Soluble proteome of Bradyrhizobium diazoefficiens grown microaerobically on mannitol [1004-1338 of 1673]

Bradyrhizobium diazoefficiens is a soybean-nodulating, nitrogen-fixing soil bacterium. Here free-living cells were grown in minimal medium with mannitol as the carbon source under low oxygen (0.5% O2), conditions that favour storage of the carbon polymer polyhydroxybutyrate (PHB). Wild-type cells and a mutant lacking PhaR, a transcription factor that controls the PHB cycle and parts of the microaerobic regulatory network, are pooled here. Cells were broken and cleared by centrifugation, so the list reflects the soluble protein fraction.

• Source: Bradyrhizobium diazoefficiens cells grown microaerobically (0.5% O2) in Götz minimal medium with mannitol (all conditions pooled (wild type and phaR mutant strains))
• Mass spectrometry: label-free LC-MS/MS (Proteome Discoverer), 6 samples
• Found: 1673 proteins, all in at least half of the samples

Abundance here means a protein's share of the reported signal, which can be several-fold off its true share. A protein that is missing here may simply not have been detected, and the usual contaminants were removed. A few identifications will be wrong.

Rank	Gene name	Description	Amount (ppm)	Detected in
1004	bll5153	ClpA-like protein	84	6/6
1005	blr3985	Sun protein	84	6/6
1006	rimP	Ribosome maturation factor RimP	84	6/6
1007	bll6685	Bll6685 protein	84	6/6
1008	blr0308	ABC transporter peptide-binding protein	83	6/6
1009	bll6227	Bll6227 protein	83	6/6
1010	blr7443	Blr7443 protein	83	6/6
1011	bll4380	Bll4380 protein	82	6/6
1012	blr0595	Blr0595 protein	82	6/6
1013	blr6059	Blr6059 protein	82	6/6
1014	blr5276	Blr5276 protein	82	6/6
1015	blr1080	Blr1080 protein	82	6/6
1016	bll4939	Methyltransferase	81	6/6
1017	bll4862	Bll4862 protein	81	6/6
1018	bll0508	Hypothetical oxidoreductase	81	6/6
1019	blr2882	Blr2882 protein	81	6/6
1020	blr1192	Blr1192 protein	81	6/6
1021	bll5055	Bll5055 protein	81	6/6
1022	bll1370	Bll1370 protein	81	6/6
1023	blr4680	Blr4680 protein	81	6/6
1024	pxpA2	5-oxoprolinase subunit A 2	81	6/6
1025	glgB	1,4-alpha-glucan branching enzyme GlgB	80	6/6
1026	bll7271	Carbon monoxide dehydrogenase large chain	80	6/6
1027	ptsN	Nitrogen regulatory protein	80	6/6
1028	blr4936	Blr4936 protein	80	6/6
1029	bll7404	Hypothetical glutathione S-transferase like protein	80	6/6
1030	tgt	Queuine tRNA-ribosyltransferase	80	6/6
1031	blr1600	Nitrilotriacetate monooxygenase	79	6/6
1032	cooxS	CooxS protein	79	6/6
1033	tktB	Transketolase	79	6/6
1034	bll0381	ABC transporter substrate-binding protein	79	6/6
1035	blr6002	Blr6002 protein	79	6/6
1036	fbp	Peptidyl-prolyl cis-trans isomerase	79	6/6
1037	blr1480	Blr1480 protein	79	6/6
1038	surE	5'-nucleotidase SurE	79	6/6
1039	bll3426	ABC transporter substrate-binding protein	78	6/6
1040	bll6794	Bll6794 protein	78	6/6
1041	blr6532	Blr6532 protein	78	6/6
1042	bll0737	Bll0737 protein	77	6/6
1043	bll2613	Bll2613 protein	77	6/6
1044	bll0130	Bll0130 protein	77	6/6
1045	bll0454	Bll0454 protein	77	6/6
1046	uvrA	UvrABC system protein A	77	6/6
1047	blr4217	Blr4217 protein	77	6/6
1048	blr7165	Oxidoreductase	76	6/6
1049	bll5007	Bll5007 protein	76	6/6
1050	blr5797	Blr5797 protein	76	6/6
1051	blr2754	Blr2754 protein	76	6/6
1052	smc	Chromosome partition protein Smc	75	6/6
1053	bsl4960	Bsl4960 protein	75	6/6
1054	bll4710	Bll4710 protein	75	6/6
1055	bll4758	Deoxyguanosinetriphosphate triphosphohydrolase-like protein	75	6/6
1056	bll3872	HlyD family secretion protein	75	3/6
1057	blr6671	Dehydrogenase	75	6/6
1058	ihfB	Integration host factor subunit beta	74	6/6
1059	blr0220	Blr0220 protein	74	6/6
1060	blr6718	Blr6718 protein	74	6/6
1061	uxuB	Mannitol dehydrogenase	74	6/6
1062	blr6743	Blr6743 protein	74	6/6
1063	serB	Phosphoserine phosphatase	74	6/6
1064	rnr	Ribonuclease R	74	6/6
1065	bll4711	Fatty acid CoA ligase	73	6/6
1066	hslU	ATP-dependent protease ATPase subunit HslU	73	6/6
1067	adk	Adenylate kinase	72	6/6
1068	bll8143	Bll8143 protein	72	6/6
1069	hemA	5-aminolevulinate synthase	71	6/6
1070	cmk	Cytidylate kinase	71	6/6
1071	bll5049	AttM/AiiB family protein	71	6/6
1072	blr1251	Non-heme haloperoxidase	71	6/6
1073	blr4186	Blr4186 protein	71	6/6
1074	ackA	Acetate kinase	71	6/6
1075	murD	UDP-N-acetylmuramoylalanine--D-glutamate ligase	71	6/6
1076	blr4031	Hypothetical glutathione S-transferase like protein	70	6/6
1077	bll1322	Bll1322 protein	70	6/6
1078	blr7460	Transcriptional regulatory protein	70	6/6
1079	bll3911	Bll3911 protein	70	6/6
1080	blr7238	Blr7238 protein	70	6/6
1081	blr5513	Blr5513 protein	69	6/6
1082	pheS	Phenylalanine--tRNA ligase alpha subunit	69	6/6
1083	ilvH	Acetolactate synthase small subunit	69	6/6
1084	blr0926	Catechol 1,2-dioxygenase	68	6/6
1085	bll7952	Bll7952 protein	68	6/6
1086	blr7892	Blr7892 protein	68	6/6
1087	bll0161	Bll0161 protein	68	6/6
1088	pcaC	PcaC protein	68	6/6
1089	bll0157	Ferredoxin	68	6/6
1090	bll0900	Bll0900 protein	68	6/6
1091	bll5333	Bll5333 protein	68	6/6
1092	groEL3	Chaperonin GroEL 3	68	5/6
1093	leuB	LeuB protein	68	6/6
1094	blr5991	Blr5991 protein	68	6/6
1095	gctA	Glutaconate CoA-transferase subunit A	67	6/6
1096	bll6583	Bll6583 protein	67	6/6
1097	bll6537	Bll6537 protein	67	6/6
1098	bll2856	Bll2856 protein	67	6/6
1099	bll1530	Bll1530 protein	67	6/6
1100	blr5449	Acetylornithine deacetylase	67	6/6
1101	blr5612	Blr5612 protein	66	6/6
1102	blr2834	Blr2834 protein	66	6/6
1103	cheA	Chemotaxis two-component hybrid sensor and regulator	66	6/6
1104	pdxJ	Pyridoxine 5'-phosphate synthase	65	6/6
1105	blr2950	Blr2950 protein	65	6/6
1106	dxr	1-deoxy-D-xylulose 5-phosphate reductoisomerase	65	6/6
1107	blr7137	Blr7137 protein	65	6/6
1108	msrA	Peptide methionine sulfoxide reductase MsrA	65	6/6
1109	bll0377	Bll0377 protein	64	6/6
1110	nnrR	Transcriptional regulatory protein	64	6/6
1111	aspB	Aspartate transaminase	64	6/6
1112	metXA	Homoserine O-acetyltransferase	64	6/6
1113	dut	Deoxyuridine 5'-triphosphate nucleotidohydrolase	64	6/6
1114	soxB	Sulfur oxidation protein	64	6/6
1115	bll5081	Bll5081 protein	64	6/6
1116	blr2617	Metallo-beta-lactamase superfamily protein	64	6/6
1117	blr4981	Blr4981 protein	64	6/6
1118	carA	Carbamoyl phosphate synthase small chain	64	6/6
1119	bll2940	Acyl-CoA dehydrogenase	63	6/6
1120	bll1351	Bll1351 protein	63	6/6
1121	blr5971	Blr5971 protein	63	6/6
1122	bll3937	Bll3937 protein	63	6/6
1123	amiF	Formamidase	63	6/6
1124	blr2983	Hypothetical oxidodeductase	62	6/6
1125	blr2886	Blr2886 protein	62	6/6
1126	blr7360	Blr7360 protein	62	6/6
1127	bll6159	Bll6159 protein	62	6/6
1128	blr3229	Blr3229 protein	62	6/6
1129	bll2492	Bll2492 protein	62	6/6
1130	bll2833	Hypothetical sugar kinase	62	6/6
1131	ppiB	Peptidyl-prolyl cis-trans isomerase	62	6/6
1132	bll0351	Bll0351 protein	62	6/6
1133	blr7549	Blr7549 protein	62	6/6
1134	garD	D-galactarate dehydratase	62	6/6
1135	bll5801	Bll5801 protein	62	6/6
1136	bll1403	Bll1403 protein	61	6/6
1137	bll3055	Bll3055 protein	61	6/6
1138	blr4240	Blr4240 protein	61	6/6
1139	rocD	Ornithine aminotransferase	61	6/6
1140	ptmB	Posttranslational modification protein	61	6/6
1141	bll3916	Transcriptional regulatory protein	61	6/6
1142	bll3788	Bll3788 protein	61	6/6
1143	bll6551	Bll6551 protein	61	6/6
1144	blr0538	Blr0538 protein	60	6/6
1145	blr1343	Blr1343 protein	60	6/6
1146	blr7172	2-hydroxyacid dehydrogenase	60	6/6
1147	cobA	CobA protein	60	6/6
1148	blr5295	Blr5295 protein	60	6/6
1149	bll0756	Bll0756 protein	60	6/6
1150	blr4210	Blr4210 protein	60	6/6
1151	glnB	Nitrogen regulatory protein P-II	60	6/6
1152	lpxD	UDP-3-O-acylglucosamine N-acyltransferase	60	6/6
1153	blr5422	Bifunctional protein HldE	60	6/6
1154	parB	Chromosome partitioning protein B	59	6/6
1155	blr7248	Blr7248 protein	59	6/6
1156	trpC	Indole-3-glycerol phosphate synthase	59	6/6
1157	bll5131	Bll5131 protein	59	6/6
1158	bll5780	Bll5780 protein	59	6/6
1159	blr2719	Blr2719 protein	58	6/6
1160	bll3387	Bll3387 protein	58	6/6
1161	blr0637	Putative pyruvate, phosphate dikinase regulatory protein	58	6/6
1162	bll2718	Bll2718 protein	58	6/6
1163	blr4341	Blr4341 protein	58	6/6
1164	blr6729	Blr6729 protein	58	6/6
1165	murB	UDP-N-acetylenolpyruvoylglucosamine reductase	58	6/6
1166	blr5325	Blr5325 protein	58	6/6
1167	bll7180	Hydantoin utilization protein	57	6/6
1168	blr3804	Blr3804 protein	57	6/6
1169	blr3337	ABC transporter substrate-binding protein	57	6/6
1170	cobH	Precorrin isomerase	56	6/6
1171	moeA	Molybdopterin molybdenumtransferase	56	6/6
1172	blr7894	Blr7894 protein	56	6/6
1173	bll3949	Acetyl-CoA C-acetyltransferase	55	6/6
1174	adc1	Acetoacetate decarboxylase 1	55	6/6
1175	blr2978	Blr2978 protein	55	6/6
1176	blr3630	ABC transporter substrate-binding protein	55	6/6
1177	blr7893	Blr7893 protein	55	6/6
1178	bll2293	Bll2293 protein	54	6/6
1179	bll6129	Bll6129 protein	54	6/6
1180	bll0233	Bll0233 protein	54	6/6
1181	bgl	Beta-glucosidase	54	6/6
1182	bll2662	Bll2662 protein	53	6/6
1183	blr2749	Blr2749 protein	53	6/6
1184	blr4567	Blr4567 protein	53	6/6
1185	bll6176	Acyl-CoA thiolase	53	6/6
1186	blr6118	Blr6118 protein	53	6/6
1187	bll8011	Bll8011 protein	53	6/6
1188	nadA	Quinolinate synthase A	53	6/6
1189	bll6043	Enoyl-CoA hydratase/isomerase family protein	53	6/6
1190	blr3745	Periplasmic mannitol-binding protein	53	3/6
1191	blr7237	Blr7237 protein	53	6/6
1192	rfaD	ADP-L-glycero-D-manno-heptose-6-epimerase	52	6/6
1193	mrp	Iron-sulfur cluster carrier protein	52	6/6
1194	blr2840	Oxidoreductase	52	6/6
1195	ilvA	Threonine dehydratase	52	6/6
1196	proA	Gamma-glutamyl phosphate reductase	52	6/6
1197	bll6902	Bll6902 protein	52	6/6
1198	blr5135	Blr5135 protein	51	6/6
1199	blr7829	Blr7829 protein	51	6/6
1200	bla	Beta-lactamase	51	6/6
1201	purU	Formyltetrahydrofolate deformylase	51	6/6
1202	blr6042	Blr6042 protein	51	6/6
1203	bll2958	Bll2958 protein	51	6/6
1204	bll1568	Bll1568 protein	51	6/6
1205	bll3028	Bll3028 protein	51	6/6
1206	bll0313	Bll0313 protein	50	6/6
1207	blr0230	Blr0230 protein	50	6/6
1208	blr6000	Blr6000 protein	50	6/6
1209	grlA	Glutaredoxin	50	6/6
1210	bll6044	Dimethyl sulfoxide reductase	50	6/6
1211	blr7274	Serine protease	49	6/6
1212	bll5459	Bll5459 protein	49	6/6
1213	bll3874	Bll3874 protein	49	6/6
1214	metF	Methylenetetrahydrofolate reductase	49	6/6
1215	bll6236	ABC transporter substrate-binding protein	49	6/6
1216	bll5442	Bll5442 protein	49	6/6
1217	bll6449	Bll6449 protein	49	5/6
1218	blr6161	Blr6161 protein	49	6/6
1219	bll0735	Organic hydroperoxide resistance protein	48	6/6
1220	coaD	Phosphopantetheine adenylyltransferase	48	4/6
1221	blr7528	Blr7528 protein	48	6/6
1222	amiC	AmiC protein	48	6/6
1223	bll7368	Bll7368 protein	48	5/6
1224	trpF	N-(5'-phosphoribosyl)anthranilate isomerase	48	6/6
1225	bll6810	Transcriptional regulatory protein	48	6/6
1226	xseA	Exodeoxyribonuclease 7 large subunit	48	6/6
1227	argH	Argininosuccinate lyase	48	6/6
1228	blr1081	Blr1081 protein	48	5/6
1229	bll0957	Amino acid--[acyl-carrier-protein] ligase 1	48	6/6
1230	blr4705	Blr4705 protein	48	6/6
1231	bll2743	Bll2743 protein	47	6/6
1232	blr4382	Alkyl hydroperoxide reductase AhpD	47	6/6
1233	bll2565	Bll2565 protein	47	6/6
1234	blr5990	Blr5990 protein	47	5/6
1235	bll4604	2-dehydropantoate 2-reductase	47	6/6
1236	blr3649	Blr3649 protein	47	6/6
1237	blr3389	Blr3389 protein	47	6/6
1238	phoU	Phosphate-specific transport system accessory protein PhoU	46	6/6
1239	hslO	33 kDa chaperonin	46	6/6
1240	bll6060	Bll6060 protein	46	6/6
1241	bll6356	ABC transporter substrate-binding protein	46	6/6
1242	bll5697	Bll5697 protein	46	6/6
1243	bll6273	Bll6273 protein	46	6/6
1244	bamD	Outer membrane protein assembly factor BamD	45	6/6
1245	dnaX	DNA polymerase III subunit gamma/tau	45	6/6
1246	bll2949	Hypothetical oxidoreductase	45	6/6
1247	blr4724	Blr4724 protein	45	6/6
1248	bll7369	Bll7369 protein	45	6/6
1249	lexA	LexA repressor	45	6/6
1250	argF	Ornithine carbamoyltransferase	45	6/6
1251	tyrC	Prephenate dehydrogenase	45	6/6
1252	prfC	Peptide chain release factor 3	45	6/6
1253	blr2384	Blr2384 protein	45	6/6
1254	mobB	Molybdopterin-guanine dinucleotide biosynthesis protein B	44	6/6
1255	glnE	Bifunctional glutamine synthetase adenylyltransferase/adenylyl-removing enzyme	44	6/6
1256	blr1282	Blr1282 protein	44	6/6
1257	bll6120	Bll6120 protein	44	6/6
1258	nuoI	NADH-quinone oxidoreductase subunit I	43	6/6
1259	blr5969	Blr5969 protein	43	6/6
1260	blr1077	Acetyl-CoA synthetase	43	5/6
1261	glnD	Bifunctional uridylyltransferase/uridylyl-removing enzyme	43	6/6
1262	bll4189	Bll4189 protein	43	6/6
1263	bll6765	4-alpha-glucanotransferase	43	6/6
1264	blr0110	Gentisate 1,2-dioxygenase	42	6/6
1265	blr0117	Blr0117 protein	42	6/6
1266	bll7388	Aminopyrimidine aminohydrolase	42	6/6
1267	blr5956	Blr5956 protein	42	6/6
1268	blr1528	Blr1528 protein	42	6/6
1269	hisI	Phosphoribosyl-AMP cyclohydrolase	42	6/6
1270	groEL1	Chaperonin GroEL 1	42	4/6
1271	bll7768	Bll7768 protein	42	6/6
1272	blr2709	Blr2709 protein	42	6/6
1273	blr7737	Blr7737 protein	42	6/6
1274	blr1376	Blr1376 protein	41	6/6
1275	bll6034	Bll6034 protein	41	5/6
1276	bsl1363	Bsl1363 protein	41	6/6
1277	bll0132	Bll0132 protein	41	6/6
1278	blr3183	ABC transporter substrate-binding protein	41	6/6
1279	bll8019	Bll8019 protein	41	6/6
1280	bll4755	Bll4755 protein	41	6/6
1281	bll2570	Threonylcarbamoyl-AMP synthase	41	6/6
1282	blr4361	Aminotransferase	41	6/6
1283	bll0954	Bll0954 protein	41	6/6
1284	bsr3925	Bsr3925 protein	41	6/6
1285	kynA	Tryptophan 2,3-dioxygenase	40	6/6
1286	blr0943	Blr0943 protein	40	6/6
1287	pdxA2	Putative D-threonate 4-phosphate dehydrogenase	40	6/6
1288	rbsK	Ribokinase	40	6/6
1289	bll1024	Bll1024 protein	40	5/6
1290	bll4324	Bll4324 protein	40	6/6
1291	blr5716	Blr5716 protein	40	6/6
1292	cobT	Cobyrinic acid synthase	39	6/6
1293	bll7379	Transcriptional regulatory protein	39	6/6
1294	garS	Phosphoribosylformylglycinamidine cyclo-ligase	39	6/6
1295	ntrB	Two-component sensor histidine kinase	39	6/6
1296	blr4795	Virginiamycin B lyase	39	6/6
1297	blr1165	Blr1165 protein	38	6/6
1298	blr6086	Blr6086 protein	38	6/6
1299	bll1384	Bll1384 protein	38	6/6
1300	blr6816	Blr6816 protein	38	6/6
1301	blr6694	Blr6694 protein	38	6/6
1302	bll0339	4-hydroxyphenylpyruvate dioxygenase	38	3/6
1303	bll7642	Hypothetical exported glutamine-rich protein	38	6/6
1304	blr3218	Blr3218 protein	38	6/6
1305	bll4780	Bll4780 protein	38	6/6
1306	blr5895	Dipeptide epimerase	38	6/6
1307	nrdR	Transcriptional repressor NrdR	37	6/6
1308	blr6576	Blr6576 protein	37	6/6
1309	blr3092	Blr3092 protein	37	6/6
1310	blr5558	Blr5558 protein	37	6/6
1311	bll6690	Thiosulfate sulfurtransferase	37	6/6
1312	pyrD	Dihydroorotate dehydrogenase (quinone)	37	6/6
1313	bll4294	Outer membrane protein	37	6/6
1314	blr7144	Oxidoreductase	37	6/6
1315	bll4277	Two-component response regulator	36	6/6
1316	fcl	GDP-L-fucose synthase	36	6/6
1317	bll0715	Glutathione S-transferase	36	6/6
1318	bll1069	Bll1069 protein	36	6/6
1319	aroE	Shikimate dehydrogenase (NADP(+))	36	6/6
1320	gpsA	Glycerol-3-phosphate dehydrogenase [NAD(P)+]	35	6/6
1321	blr3931	Blr3931 protein	35	6/6
1322	nadE	Glutamine-dependent NAD(+) synthetase	35	6/6
1323	blr8120	Blr8120 protein	35	6/6
1324	rnc	Ribonuclease 3	35	6/6
1325	blr1239	Blr1239 protein	35	6/6
1326	petA	Ubiquinol-cytochrome c reductase iron-sulfur subunit	35	6/6
1327	bll6448	Bll6448 protein	34	6/6
1328	blr2459	Acetyltransferase	34	6/6
1329	bll0993	ABC transporter peptide-binding protein	34	6/6
1330	bll2378	Bll2378 protein	34	6/6
1331	bll5535	Bll5535 protein	34	6/6
1332	cynS	Cyanate hydratase	34	6/6
1333	rnd	Ribonuclease D	34	6/6
1334	hemF	Oxygen-dependent coproporphyrinogen-III oxidase	34	6/6
1335	blr0028	Blr0028 protein	34	4/6
1336	modD	ModD protein	34	3/6
1337	blr5712	Blr5712 protein	33	6/6
1338	blr4586	Blr4586 protein	33	6/6